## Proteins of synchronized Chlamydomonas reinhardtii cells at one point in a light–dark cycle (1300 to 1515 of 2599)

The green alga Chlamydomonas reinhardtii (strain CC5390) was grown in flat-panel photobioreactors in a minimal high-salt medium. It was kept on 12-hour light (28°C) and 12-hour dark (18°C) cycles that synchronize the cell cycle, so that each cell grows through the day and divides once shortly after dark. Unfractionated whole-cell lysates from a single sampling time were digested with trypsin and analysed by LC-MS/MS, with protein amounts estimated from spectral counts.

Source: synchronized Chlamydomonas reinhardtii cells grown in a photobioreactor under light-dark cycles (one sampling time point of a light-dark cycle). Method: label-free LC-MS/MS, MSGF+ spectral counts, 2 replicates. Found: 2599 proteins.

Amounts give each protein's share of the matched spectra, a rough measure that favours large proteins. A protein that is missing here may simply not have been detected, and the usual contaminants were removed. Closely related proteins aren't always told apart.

| rank | gene | name | share (%) |
| --- | --- | --- | --- |
| 1300 | CHLRE_01g048150v5 | TNase-like domain-containing protein | 0.018 |
| 1301 | CHLRE_01g032600v5 | Uncharacterized protein | 0.018 |
| 1302 | Cre01.g018800.t1.2 |  | 0.018 |
| 1303 | Cre06.g257000.t1.2 |  | 0.018 |
| 1304 | CHLRE_36g759647v5 | Sucrose phosphatase-like domain-containing protein | 0.018 |
| 1305 | ARSA2 | ATPase ARSA2 | 0.018 |
| 1306 | CHLRE_12g501050v5 | Aldehyde dehydrogenase domain-containing protein | 0.018 |
| 1307 | CHLRE_13g578100v5 | Uncharacterized protein | 0.018 |
| 1308 | CHLRE_16g672800v5 | mannose-1-phosphate guanylyltransferase | 0.018 |
| 1309 | CreCp.g006000_rpoB2 |  | 0.018 |
| 1310 | CHLRE_03g208050v5 | 3-hydroxyacyl-[acyl-carrier-protein] dehydratase | 0.018 |
| 1311 | CHLRE_12g530850v5 | Uncharacterized protein | 0.018 |
| 1312 | Cre01.g066552.t1.1 |  | 0.018 |
| 1313 | CHLRE_16g679800v5 | Dienelactone hydrolase domain-containing protein | 0.018 |
| 1314 | CHLRE_05g233303v5 | UDP-glucose:glycoprotein glucosyltransferase | 0.018 |
| 1315 | CHLRE_02g095400v5 | Brix domain-containing protein | 0.018 |
| 1316 | CHLRE_12g558600v5 | Uncharacterized protein | 0.017 |
| 1317 | CHLRE_13g582800v5 | ATP-grasp domain-containing protein | 0.017 |
| 1318 | CHLRE_12g555250v5 | NADH:ubiquinone oxidoreductase B14 subunit | 0.017 |
| 1319 | CHLRE_13g580300v5 | Uncharacterized protein | 0.017 |
| 1320 | CHLRE_05g233950v5 | Cyanobacterial aminoacyl-tRNA synthetase CAAD domain-containing protein | 0.017 |
| 1321 | CHLRE_01g016150v5 | ADP-ribosylglycohydrolase | 0.017 |
| 1322 | CHLRE_03g189300v5 | Plastid lipid-associated protein/fibrillin conserved domain-containing protein | 0.017 |
| 1323 | CHLRE_09g393728v5 | SET domain-containing protein | 0.017 |
| 1324 | CHLRE_17g715000v5 | 33 kDa chaperonin | 0.017 |
| 1325 | CHLRE_01g051000v5 | Methyltransferase domain-containing protein | 0.017 |
| 1326 | CHLRE_11g476050v5 | AAA+ ATPase domain-containing protein | 0.017 |
| 1327 | P05434 | Caltractin | 0.017 |
| 1328 | CHLRE_13g586050v5 | Thioredoxin domain-containing protein | 0.017 |
| 1329 | CHLRE_16g662902v5 | Translation initiation factor eIF2B subunit beta | 0.017 |
| 1330 | CHLRE_12g507550v5 | Uncharacterized protein | 0.017 |
| 1331 | CHLRE_01g039350v5 | NADPH--hemoprotein reductase | 0.017 |
| 1332 | CHLRE_03g167051v5 | glutaminase | 0.017 |
| 1333 | CHLRE_09g397250v5 | Fatty acid desaturase domain-containing protein | 0.017 |
| 1334 | CHLRE_11g467668v5 | NADH dehydrogenase [ubiquinone] 1 beta subcomplex subunit 9 | 0.017 |
| 1335 | CHLRE_14g629500v5 | Coiled-coil domain-containing protein | 0.017 |
| 1336 | CHLRE_14g628100v5 | RRM domain-containing protein | 0.017 |
| 1337 | CHLRE_11g467633v5 | Uncharacterized protein | 0.017 |
| 1338 | CHLRE_10g462950v5 | Uncharacterized protein | 0.017 |
| 1339 | CreCp.g005650_ycf4 |  | 0.017 |
| 1340 | CHLRE_07g352650v5 | RRM domain-containing protein | 0.017 |
| 1341 | Cre04.g221700.t1.2 |  | 0.017 |
| 1342 | CHLRE_12g534450v5 | Uncharacterized protein | 0.017 |
| 1343 | CHLRE_07g336200v5 | ubiquitinyl hydrolase 1 | 0.017 |
| 1344 | CHLRE_01g042200v5 | Uncharacterized protein | 0.017 |
| 1345 | CLPT4 | ATP-dependent Clp protease ATP-binding subunit CLPT4, chloroplastic | 0.017 |
| 1346 | CHLRE_02g111700v5 | EF-hand domain-containing protein | 0.017 |
| 1347 | CHLRE_09g416800v5 | Uncharacterized protein | 0.017 |
| 1348 | CHLRE_10g457700v5 | Protein kinase domain-containing protein | 0.017 |
| 1349 | CHLRE_03g197650v5 | Plastid lipid-associated protein/fibrillin conserved domain-containing protein | 0.017 |
| 1350 | CHLRE_12g542300v5 | Uncharacterized protein | 0.016 |
| 1351 | CHLRE_06g252850v5 | Uncharacterized protein | 0.016 |
| 1352 | CHLRE_04g217955v5 | phosphoserine phosphatase | 0.016 |
| 1353 | CHLRE_12g560900v5 | Amine oxidase domain-containing protein | 0.016 |
| 1354 | CHLRE_12g510400v5 | Uncharacterized protein | 0.016 |
| 1355 | CHLRE_09g405800v5 | CBS domain-containing protein | 0.016 |
| 1356 | CHLRE_14g625750v5 | Uncharacterized protein | 0.016 |
| 1357 | CHLRE_09g399178v5 | MPN domain-containing protein | 0.016 |
| 1358 | CHLRE_10g435550v5 | Deoxyhypusine hydroxylase | 0.016 |
| 1359 | CHLRE_13g576760v5 | Uncharacterized protein | 0.016 |
| 1360 | CHLRE_12g554103v5 | Uncharacterized protein | 0.016 |
| 1361 | CHLRE_01g049000v5 | 4a-hydroxytetrahydrobiopterin dehydratase | 0.016 |
| 1362 | CHLRE_01g044700v5 | Glutathione S-transferase | 0.016 |
| 1363 | CHLRE_12g496700v5 | Uncharacterized protein | 0.016 |
| 1364 | CHLRE_14g616100v5 | FK506-binding protein | 0.016 |
| 1365 | CHLRE_14g612800v5 | Uncharacterized protein | 0.016 |
| 1366 | CHLRE_17g721300v5 | Uncharacterized protein | 0.016 |
| 1367 | CHLRE_06g284550v5 | NusG-like N-terminal domain-containing protein | 0.016 |
| 1368 | CHLRE_03g206550v5 | Uncharacterized protein | 0.016 |
| 1369 | CHLRE_12g497850v5 | Uncharacterized protein | 0.016 |
| 1370 | CHLRE_03g176100v5 | Uncharacterized protein | 0.016 |
| 1371 | CHLRE_08g378050v5 | Mitochondrial NADH:ubiquinone oxidoreductase 16 kDa subunit | 0.016 |
| 1372 | CHLRE_17g727100v5 | GYF domain-containing protein | 0.016 |
| 1373 | CHLRE_07g320900v5 | Phytanoyl-CoA dioxygenase | 0.016 |
| 1374 | CHLRE_06g298950v5 | Queuosine 5'-phosphate N-glycosylase/hydrolase | 0.016 |
| 1375 | Cre06.g251600.t1.2 |  | 0.016 |
| 1376 | CHLRE_07g326600v5 | protein disulfide-isomerase | 0.016 |
| 1377 | CHLRE_03g155200v5 | chorismate mutase | 0.016 |
| 1378 | CHLRE_09g400627v5 | Coenzyme Q-binding protein COQ10 START domain-containing protein | 0.016 |
| 1379 | CHLRE_12g527000v5 | Uncharacterized protein | 0.016 |
| 1380 | CHLRE_02g105500v5 | Peptidase M20 dimerisation domain-containing protein | 0.016 |
| 1381 | CHLRE_16g671900v5 | Peptidyl-prolyl cis-trans isomerase | 0.016 |
| 1382 | CHLRE_02g143635v5 | Uncharacterized protein | 0.016 |
| 1383 | CHLRE_11g468350v5 | FAD-binding domain-containing protein | 0.016 |
| 1384 | CHLRE_16g682900v5 | ATP-dependent Clp protease proteolytic subunit | 0.016 |
| 1385 | CHLRE_01g029650v5 | Vacuolar protein sorting-associated protein 35 | 0.016 |
| 1386 | CHLRE_01g033832v5 | DEAD box RNA helicase | 0.016 |
| 1387 | CHLRE_02g091700v5 | RIB72 protein | 0.016 |
| 1388 | CHLRE_12g555500v5 | Nicotinate-nucleotide--dimethylbenzimidazole phosphoribosyltransferase | 0.016 |
| 1389 | CHLRE_12g495300v5 | 1-(5-phosphoribosyl)-5-[(5-phosphoribosylamino)methylideneamino] imidazole-4-carboxamide isomerase HISN3, chloroplastic | 0.016 |
| 1390 | CHLRE_07g333150v5 | Uncharacterized protein | 0.016 |
| 1391 | CHLRE_06g278203v5 | Uncharacterized protein | 0.016 |
| 1392 | CHLRE_09g386200v5 | RNA-editing substrate-binding complex 6 protein domain-containing protein | 0.016 |
| 1393 | CHLRE_06g261500v5 | GST N-terminal domain-containing protein | 0.016 |
| 1394 | CHLRE_02g107150v5 | Uncharacterized protein | 0.016 |
| 1395 | CHLRE_01g014000v5 | Uncharacterized protein | 0.016 |
| 1396 | CHLRE_03g193700v5 | AB hydrolase-1 domain-containing protein | 0.016 |
| 1397 | CHLRE_02g103100v5 | Ketoreductase domain-containing protein | 0.015 |
| 1398 | CHLRE_02g082877v5 | serine--tRNA ligase | 0.015 |
| 1399 | CHLRE_13g587100v5 | Uncharacterized protein | 0.015 |
| 1400 | CHLRE_03g207700v5 | Uncharacterized protein | 0.015 |
| 1401 | CHLRE_06g251150v5 | Uncharacterized protein | 0.015 |
| 1402 | CHLRE_02g119900v5 | Peptidase C1A papain C-terminal domain-containing protein | 0.015 |
| 1403 | CHLRE_03g173600v5 | Ubiquitin-like domain-containing protein | 0.015 |
| 1404 | Cre06.g268600.t1.2 |  | 0.015 |
| 1405 | CHLRE_08g364700v5 | RRM domain-containing protein | 0.015 |
| 1406 | CHLRE_09g388850v5 | Calcium-transporting ATPase | 0.015 |
| 1407 | CHLRE_09g392692v5 | Uncharacterized protein | 0.015 |
| 1408 | CHLRE_06g299000v5 | Uncharacterized protein | 0.015 |
| 1409 | CHLRE_04g218150v5 | protein-serine/threonine phosphatase | 0.015 |
| 1410 | CHLRE_07g333950v5 | SM/Sec1-family protein | 0.015 |
| 1411 | CHLRE_01g019850v5 | AAA+ ATPase domain-containing protein | 0.015 |
| 1412 | CHLRE_02g114450v5 | Uncharacterized protein | 0.015 |
| 1413 | CHLRE_09g394102v5 | Guanylate kinase 1 | 0.015 |
| 1414 | CHLRE_10g444800v5 | Uncharacterized protein | 0.015 |
| 1415 | CHLRE_06g277200v5 | Dethiobiotin synthase | 0.015 |
| 1416 | CHLRE_01g029450v5 | FACT complex subunit SSRP1 | 0.015 |
| 1417 | CHLRE_12g540076v5 | FACT complex subunit | 0.015 |
| 1418 | CHLRE_06g298600v5 | MYND-type domain-containing protein | 0.015 |
| 1419 | CreCp.g004200_rps14 |  | 0.015 |
| 1420 | CHLRE_01g047550v5 | Uncharacterized protein | 0.015 |
| 1421 | CHLRE_16g658450v5 | GTPase Der | 0.015 |
| 1422 | CHLRE_16g657850v5 | J domain-containing protein | 0.015 |
| 1423 | CHLRE_10g417950v5 | Ribosome biogenesis protein BOP1 homolog | 0.015 |
| 1424 | CHLRE_16g679500v5 | NADH:ubiquinone oxidoreductase B8 subunit | 0.015 |
| 1425 | CHLRE_13g561850v5 | Carbohydrate kinase PfkB domain-containing protein | 0.015 |
| 1426 | CHLRE_12g511200v5 | NADH dehydrogenase [ubiquinone] iron-sulfur protein 5 | 0.015 |
| 1427 | CHLRE_10g445600v5 | Bms1-type G domain-containing protein | 0.015 |
| 1428 | CHLRE_10g454734v5 | Chlorophyll a-b binding protein, chloroplastic | 0.015 |
| 1429 | CHLREDRAFT_174358 | 1-acyl-sn-glycerol-3-phosphate acyltransferase CHLREDRAFT_174358 | 0.015 |
| 1430 | CHLRE_09g394251v5 | Sperm-associated antigen 6 | 0.015 |
| 1431 | CHLRE_06g278195v5 | Uncharacterized protein | 0.015 |
| 1432 | Cre06.g253350.t1.2 |  | 0.015 |
| 1433 | CHLRE_13g569250v5 | Uncharacterized protein | 0.015 |
| 1434 | CHLRE_12g534600v5 | Uncharacterized protein | 0.015 |
| 1435 | CHLRE_03g195650v5 | Small ribosomal subunit protein uS10 domain-containing protein | 0.015 |
| 1436 | CHLRE_03g183400v5 | Uncharacterized protein | 0.015 |
| 1437 | CHLRE_12g531550v5 | Eukaryotic translation initiation factor 2 subunit beta | 0.015 |
| 1438 | CHLRE_01g013600v5 | BAT2 N-terminal domain-containing protein | 0.015 |
| 1439 | CHLRE_17g720450v5 | Uncharacterized protein | 0.015 |
| 1440 | CHLRE_06g256300v5 | Protein phosphatase | 0.015 |
| 1441 | CHLRE_08g381450v5 | Uncharacterized protein | 0.015 |
| 1442 | CHLRE_10g439600v5 | Protein ROOT HAIR DEFECTIVE 3 homolog | 0.015 |
| 1443 | CHLRE_06g267100v5 | Signal recognition particle subunit SRP68 | 0.015 |
| 1444 | CHLRE_03g213313v5 | Uncharacterized protein | 0.015 |
| 1445 | CHLRE_04g216100v5 | Lactoylglutathione lyase | 0.015 |
| 1446 | CHLRE_03g208100v5 | RNB domain-containing protein | 0.015 |
| 1447 | CHLRE_02g080900v5 | glutaredoxin-dependent peroxiredoxin | 0.015 |
| 1448 | CHLRE_01g048750v5 | PROP1-like PPR domain-containing protein | 0.015 |
| 1449 | Cre17.g734612.t1.1 |  | 0.015 |
| 1450 | CHLRE_12g558450v5 | spermidine synthase | 0.015 |
| 1451 | CHLRE_14g608800v5 | Chlorophyll b reductase | 0.015 |
| 1452 | CHLRE_03g166650v5 | ATP-dependent RNA helicase | 0.015 |
| 1453 | CHLRE_01g055420v5 | Serine/threonine-protein phosphatase 2A 55 kDa regulatory subunit B | 0.015 |
| 1454 | CHLRE_03g144707v5 | phosphoglucomutase (alpha-D-glucose-1,6-bisphosphate-dependent) | 0.015 |
| 1455 | CHLRE_01g028600v5 | Ketoreductase domain-containing protein | 0.015 |
| 1456 | CHLRE_04g217929v5 | Sulfite oxidase | 0.015 |
| 1457 | CHLRE_04g215600v5 | Thiol methyltransferase 2 | 0.015 |
| 1458 | CHLRE_01g020950v5 | Ribosome biogenesis regulatory protein | 0.015 |
| 1459 | CHLRE_16g679600v5 | U2A'/phosphoprotein 32 family A C-terminal domain-containing protein | 0.015 |
| 1460 | CHLRE_16g659350v5 | Uncharacterized protein | 0.015 |
| 1461 | CHLRE_12g555150v5 | Putative NADH:ubiquinone oxidoreductase 17.8 kDa subunit | 0.015 |
| 1462 | CHLRE_02g109050v5 | RAP domain-containing protein | 0.015 |
| 1463 | CHLRE_12g499800v5 | Uncharacterized protein | 0.015 |
| 1464 | CHLRE_11g468950v5 | Complex III subunit 9 | 0.015 |
| 1465 | CHLRE_09g393900v5 | GTP cyclohydrolase II | 0.015 |
| 1466 | CHLRE_09g408000v5 | Uncharacterized protein | 0.015 |
| 1467 | CHLRE_08g365600v5 | thiamine phosphate synthase | 0.015 |
| 1468 | CHLRE_08g378150v5 | Glucose-6-phosphate 1-dehydrogenase | 0.015 |
| 1469 | CHLRE_16g668600v5 | PDZ domain-containing protein | 0.015 |
| 1470 | CHLRE_09g403900v5 | HNH nuclease domain-containing protein | 0.015 |
| 1471 | CHLRE_09g392500v5 | BAR domain-containing protein | 0.015 |
| 1472 | CHLRE_17g731850v5 | 2,4-dienoyl-CoA reductase [(3E)-enoyl-CoA-producing] | 0.015 |
| 1473 | CHLRE_17g742450v5 | glutathione transferase | 0.015 |
| 1474 | CHLRE_09g394510v5 | CBM20 domain-containing protein | 0.015 |
| 1475 | CHLRE_17g725400v5 | Uncharacterized protein | 0.015 |
| 1476 | CHLRE_02g079800v5 | Uncharacterized protein | 0.015 |
| 1477 | CHLRE_07g334250v5 | SET domain-containing protein | 0.015 |
| 1478 | CHLRE_03g150300v5 | EF-hand domain-containing protein | 0.015 |
| 1479 | CHLRE_01g023300v5 | Gfo/Idh/MocA-like oxidoreductase N-terminal domain-containing protein | 0.015 |
| 1480 | CHLRE_03g176350v5 | Plastid lipid-associated protein/fibrillin conserved domain-containing protein | 0.015 |
| 1481 | CHLRE_01g035350v5 | enoyl-[acyl-carrier-protein] reductase | 0.015 |
| 1482 | CHLRE_06g303300v5 | Peptidyl-prolyl cis-trans isomerase CYP38-like PsbQ-like domain-containing protein | 0.015 |
| 1483 | CHLRE_06g278125v5 | Uncharacterized protein | 0.015 |
| 1484 | CHLRE_04g232602v5 | Thioredoxin domain-containing protein | 0.015 |
| 1485 | CHLRE_06g278167v5 | Uncharacterized protein | 0.014 |
| 1486 | CHLRE_02g080350v5 | Ubiquitin carboxyl-terminal hydrolase | 0.014 |
| 1487 | CHLRE_06g260950v5 | Uncharacterized protein | 0.014 |
| 1488 | CHLRE_04g217910v5 | Uncharacterized protein | 0.014 |
| 1489 | CHLRE_07g314650v5 | Uncharacterized protein | 0.014 |
| 1490 | CHLRE_08g370601v5 | Uncharacterized protein | 0.014 |
| 1491 | CHLRE_01g047700v5 | peptidylprolyl isomerase | 0.014 |
| 1492 | CHLRE_06g259401v5 | Methyltransferase domain-containing protein | 0.014 |
| 1493 | CHLRE_16g662150v5 | CCB1 | 0.014 |
| 1494 | CHLRE_12g549852v5 | Uncharacterized protein | 0.014 |
| 1495 | CHLRE_11g482600v5 | Uncharacterized protein | 0.014 |
| 1496 | CHLRE_06g255400v5 | Uncharacterized protein | 0.014 |
| 1497 | CHLRE_13g581850v5 | Protein kinase domain-containing protein | 0.014 |
| 1498 | CHLRE_07g314550v5 | tRNA (guanine-N(7)-)-methyltransferase | 0.014 |
| 1499 | CHLRE_02g145050v5 | GHMP kinase N-terminal domain-containing protein | 0.014 |
| 1500 | CHLRE_08g385200v5 | Small nuclear ribonucleoprotein E | 0.014 |
| 1501 | CHLRE_08g381702v5 | Succinate-semialdehyde dehydrogenase, mitochondrial | 0.014 |
| 1502 | CHLRE_03g154550v5 | Pyrroline-5-carboxylate reductase | 0.014 |
| 1503 | CHLRE_07g349200v5 | Uncharacterized protein | 0.014 |
| 1504 | CHLRE_16g682100v5 | Ketoreductase domain-containing protein | 0.014 |
| 1505 | CHLRE_13g566050v5 | Small nuclear ribonucleoprotein G | 0.014 |
| 1506 | CHLRE_06g309717v5 | Fe-S metabolism associated domain-containing protein | 0.014 |
| 1507 | CHLRE_14g626200v5 | procollagen-proline 4-dioxygenase | 0.014 |
| 1508 | CHLRE_03g199423v5 | Dihydroorotate dehydrogenase (quinone), mitochondrial | 0.014 |
| 1509 | CHLRE_07g314100v5 | Ribosomal protein L1 | 0.014 |
| 1510 | CHLRE_13g584850v5 | Uncharacterized protein | 0.014 |
| 1511 | CHLRE_17g720950v5 | 3-oxo-5-alpha-steroid 4-dehydrogenase C-terminal domain-containing protein | 0.014 |
| 1512 | CHLRE_02g118900v5 | Metal-dependent protein hydrolase | 0.014 |
| 1513 | CHLRE_10g430000v5 | Uncharacterized protein | 0.014 |
| 1514 | CHLRE_16g657350v5 | Uncharacterized protein | 0.014 |
| 1515 | CHLRE_17g698850v5 | Glycosyl hydrolase family 13 catalytic domain-containing protein | 0.014 |